Homo sapiens C6orf47 Uncharacterized protein C6orf47

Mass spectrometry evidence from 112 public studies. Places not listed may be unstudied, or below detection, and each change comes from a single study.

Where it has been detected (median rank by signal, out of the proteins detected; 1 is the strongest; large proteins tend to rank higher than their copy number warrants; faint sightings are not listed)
jejunal mucosa: no. 2200 of 6400 (1 study)
jejunal enteroids: no. 2400 of 6700 (1 study)
jejunal enterocytes: no. 2400 of 6200 (1 study)
mesenchymal stem cells: no. 2700 of 6300 (1 study)
placental villi: no. 2000 of 3200 (1 study)
LS174T cells: no. 2700 of 6000 (1 study)
melanoma: no. 3100 of 7300 (1 study)
22Rv1 cells: no. 3000 of 6100 (2 studies, 2200 to 3700)
prostate cancer cells: no. 3800 of 9600 (1 study)
monocyte-derived macrophages: no. 2400 of 3700 (2 studies, 2200 to 2600)
valve interstitial cells: no. 3600 of 7600 (1 study)
N/TERT-1 keratinocytes: no. 3400 of 6900 (1 study)
ovarian tumor: no. 3900 of 8900 (1 study)
MDA-MB-468 cells: no. 4300 of 11000 (1 study)
iPSC-derived cardiac cells: no. 3600 of 6800 (1 study)
breast tumor: no. 3600 of 6700 (1 study)
thoracic aorta: no. 3600 of 6800 (1 study)
peripheral blood mononuclear cells: no. 3600 of 6600 (1 study)
HaCaT cells: no. 4200 of 9000 (2 studies, 4100 to 4400)
IMR-90 cells: no. 3900 of 7500 (1 study)
PANC-1 cells: no. 4200 of 8400 (3 studies, 3500 to 5000)
HepG2 cells: no. 4000 of 7300 (3 studies, 3800 to 5600)
EBC-1 cells: no. 4000 of 7100 (1 study)
K562 cells: no. 4100 of 7500 (4 studies, 2700 to 5100)
SW1990 cells: no. 4000 of 7000 (1 study)
microglia: no. 4000 of 7200 (1 study)
NB1 cells: no. 4400 of 8300 (2 studies, 4000 to 4800)
interventricular septum: no. 3600 of 5400 (1 study)
HT-29 cells: no. 4700 of 9400 (2 studies, 4300 to 5200)
LX-2 cells: no. 4200 of 7300 (2 studies, 3400 to 5000)
granulosa cells: no. 3800 of 5700 (1 study)
MCF7 cells: no. 4500 of 8000 (5 studies, 3400 to 5000)
Hs 578T cells: no. 3900 of 5800 (1 study)
EGI-1 cells: no. 3900 of 5800 (1 study)
colon goblet cells: no. 4200 of 6800 (1 study)
OVCAR-8 cells: no. 4200 of 6600 (1 study)
intestinal organoid monolayers (Homo sapiens with microbial community): no. 4200 of 6300 (1 study)
colorectal tumor: no. 5300 of 10000 (1 study)
NCI-H660 cells: no. 5300 of 9500 (1 study)
T-ALL cells: no. 4700 of 7500 (1 study)
NCI-H2030 cells: no. 4300 of 6200 (1 study)
CD4+ T cells: no. 4800 of 7700 (1 study)
lymphoma cell lines: no. 5300 of 9100 (1 study)
AsPC-1 cells: no. 4500 of 6700 (1 study)
NCI-H1975 cells: no. 4900 of 7900 (1 study)
RKO cells: no. 4700 of 7200 (2 studies, 4300 to 5200)
MDA-MB-231 cells: no. 5400 of 9400 (3 studies, 4800 to 6300)
Calu-3 cells (Homo sapiens with Severe acute respiratory syndrome coronavirus 2): no. 4800 of 7500 (2 studies, 4700 to 4900)
cultured cancer cells: no. 5100 of 8300 (1 study)
H1299 cells: no. 4800 of 7500 (2 studies, 4700 to 5000)
SH-SY5Y cells: no. 5400 of 9400 (4 studies, 1000 to 6400)
fibroblasts (Homo sapiens with Murine respirovirus): no. 4800 of 7300 (1 study)
A549 cells: no. 4800 of 7200 (3 studies, 4400 to 6400)
GSC456 glioblastoma stem cells: no. 4800 of 7000 (1 study)
Huh7 cells: no. 5800 of 10000 (2 studies, 5300 to 6300)
fibroblasts: no. 4900 of 7300 (1 study)
T-REx-293 cells: no. 5500 of 8900 (1 study)
kidney tubular epithelial cells: no. 5600 of 9200 (1 study)
H441 cells: no. 5100 of 7700 (2 studies, 4800 to 5500)
liver endothelial cells: no. 5400 of 8400 (1 study)
SW1463 cells: no. 5500 of 8600 (1 study)
blood outgrowth endothelial cells: no. 5400 of 8300 (1 study)
HEK293T cells: no. 5900 of 9800 (2 studies, 5800 to 6000)
cardiac endothelial cells: no. 5500 of 8400 (1 study)
TT cells: no. 5400 of 8100 (1 study)
SK-MEL-147 cells: no. 5400 of 8000 (1 study)
lung endothelial cells: no. 5600 of 8500 (1 study)
endothelial colony forming cells: no. 5500 of 8300 (1 study)
HCT116 cells: no. 5600 of 8500 (4 studies, 4800 to 5800)
SU.86.86 cells: no. 5400 of 7900 (1 study)
lung: no. 6100 of 9800 (2 studies, 5400 to 6800)
leukemic stem/progenitor cells: no. 5500 of 7800 (1 study)
NCI-H929 cells: no. 5700 of 8500 (1 study)
iPSC-derived cardiomyocytes: no. 6600 of 11000 (1 study)
iPSC-derived dopaminergic neurons: no. 5900 of 8800 (1 study)
HEK293 cells: no. 6100 of 9200 (2 studies, 4800 to 7400)
kidney endothelial cells: no. 5800 of 8500 (1 study)
DLD-1 cells: no. 6100 of 9300 (2 studies, 5700 to 6500)
PC-3 cells: no. 6000 of 9000 (1 study)
LNCaP cells: no. 6000 of 8800 (1 study)
LS180 cells: no. 7000 of 11000 (1 study)
Merkel cell carcinoma xenograft tumor (Homo sapiens with Mus musculus): no. 7300 of 11000 (1 study)

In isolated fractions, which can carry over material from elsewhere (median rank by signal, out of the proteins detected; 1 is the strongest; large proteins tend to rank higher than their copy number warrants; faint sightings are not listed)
HEK293T cells, REEP5-positive ER membrane vesicles: no. 860 of 3700 (1 study)
MDA-MB-231 cells, membranes: no. 1300 of 4300 (1 study)

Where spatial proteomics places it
Golgi apparatus, including endosome and lysosome: HCC827 cells, MCF7 cells, NCI-H322 cells, U251 cells

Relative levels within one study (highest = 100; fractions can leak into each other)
MDA-MB-468 cells 100, HCC1937 cells 73, MDA-MB-231 cells 54, MDA-MB-453 cells 53, down to HCC2157 cells 28
MCF7 cells 100, NCI-H1975 cells 55, NCI-H2030 cells 54, K562 cells 46, down to Jurkat cells 18
fractions of HEK293T cells: REEP5-positive ER membrane vesicles 100, microsomes 14, whole 7
fractions of MDA-MB-231 cells: large extracellular vesicles 100, motile vesicles 83, blebbisomes 66, small extracellular vesicles 28

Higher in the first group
EBV infection (2 days) vs uninfected, in primary B cells isolated from human peripheral blood and cultured: 1.6× (n=3)
EBV infection (4 days) vs uninfected, in primary B cells isolated from human peripheral blood and cultured: 1.6× (n=3)
EBV infection (28 days) vs uninfected, in primary B cells isolated from human peripheral blood and cultured: 1.8× (n=3)
5 µM FRB44 vs untreated, in patient-derived GNS166 glioma stem cells cultured as adherent neural stem cell cultures: 1.6× (n=4)
chronic heat stress 39 °C for 4 days vs 37 °C, Hsp90α knockout, in human HEK293T cells: 2.4× (n=3)
narciclasine (24 h) vs DMSO, in human HMC3 microglial cells: 1.7× (n=3)
Torin2 (24 h) vs DMSO, in human HMC3 microglial cells: 2× (n=3)
FAM134A/B/C, TEX264 and CCPG1 quintuple knockout vs wild type, in day-12 induced neurons derived from human H9 embryonic stem cells: 1.4× (n=3)
ATG12 knockout vs wild type, in day-12 induced neurons derived from human H9 embryonic stem cells: 2.1× (n=3)
day 17 of differentiation vs day 0, in human induced pluripotent stem cells differentiated into keratinocytes in culture: 2.1× (n=5)
radioresistant vs parental (radiosensitive), in human MDA-MB-231 triple-negative breast cancer cells: 1.6× (n=3)
E14 (1 µM, 18 h) vs DMSO, in human MM.1S multiple myeloma cells: 2.2× (n=4)
500 nM brequinar (7 days) vs DMSO, in human PaTu-8902 pancreatic cancer cells: 1.5× (n=3)
5 uM brequinar (7 days) vs DMSO, in human PaTu-8902 pancreatic cancer cells: 1.7× (n=3)
doxycycline-induced EWSR1-FLI1 knockdown vs untreated, in human RD-ES Ewing sarcoma cells with doxycycline-inducible EWSR1-FLI1 shRNA: 1.9× (n=3)
palbociclib alone (enlarged) vs palbociclib plus Torin1 for 6 days, in human RPE1 cells arrested in G1 with palbociclib: 1.3× (n=3)
FT671 vs DMSO, undifferentiated, in human SH-SY5Y neuroblastoma cells: quantified only in Undiff FT671 (n=3)
retinoic acid in 10% FBS for 6 days vs undifferentiated, in human SH-SY5Y neuroblastoma cells: 2.6× (n=3)
differentiation for 10 days vs undifferentiated, wild type, in human SH-SY5Y neuroblastoma cells: 1.9× (n=3)
PMA-differentiated M0 macrophages vs undifferentiated THP-1 monocytes, in PMA-differentiated human THP-1 macrophages vs human THP-1 cells: 2.1× (n=3)
temozolomide for 6 days vs untreated, in human U251 glioblastoma cells under continuous temozolomide treatment: 2× (n=5)

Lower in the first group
Torin vs DMSO, in cultured human cells (FamB set): 1.4× (n=4)
day 4 vs day 0 of neuronal differentiation, in H9 human embryonic stem cells differentiating into induced neurons by NGN2 induction: 1.4× (n=2)
day 28 of neuronal differentiation vs undifferentiated iPSCs, in human KOLF2.1J iPSCs differentiated into neurons in culture: 1.5× (n=5)
CDS2 knockout vs control sgRNA, in human K562 leukemia cells: 1.6× (n=4)
imatinib-resistant ImR vs parental K562, both drug-free, in human K562 chronic myeloid leukemia cells and their imatinib-resistant derivative ImR: 1.6× (n=4)
doxycycline-induced CDS2 knockout vs DMSO vehicle, in human MP41 uveal melanoma cells expressing Cas9 with a doxycycline-inducible CDS2 sgRNA: 1.5× (n=3)
CDS2 knockout vs control sgRNA, in human NCI-H2030 lung cancer cells: 1.6× (n=4)
CDS2 knockout vs control sgRNA, in human SK-MEL-2 melanoma cells: 1.7× (n=4)

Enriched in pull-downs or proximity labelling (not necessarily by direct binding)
APEX2-ULK1-K46I vs APEX2 alone, both tethered to mitochondria, in APEX2 proximity-labelling streptavidin pull-downs from human U2OS Flp-In T-REx cells expressing mitochondria-anchored FRB-FIS1: quantified only in ULK1 K46I (n=3)

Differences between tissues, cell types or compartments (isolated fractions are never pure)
membrane/organelle fraction vs cytosol, resting cells, in Homo sapiens CD4+ T cells: 5.1× higher (n=3)
isolated cerebral vessels vs bulk cortical tissue, in cortical brain tissue of healthy adult humans: 3.5× higher (n=4)
MoVes vs small EVs, in extracellular vesicles from human MDA-MB-231 breast cancer cells: 3.1× higher (n=3)
PC3 vs 22RV1 cells, both vehicle controls in full medium, in Homo sapiens: 4.2× lower (n=2)

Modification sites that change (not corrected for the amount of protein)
S90 phosphorylation (O95873): 10% serum (10 min) vs untreated, in human HaCaT cells: 3.2× higher (n=4)
S90 phosphorylation (O95873): vvDD-IL2 vaccinia virus infection vs mock, in human PANC-1 pancreatic carcinoma cells: 1.9× higher (n=4)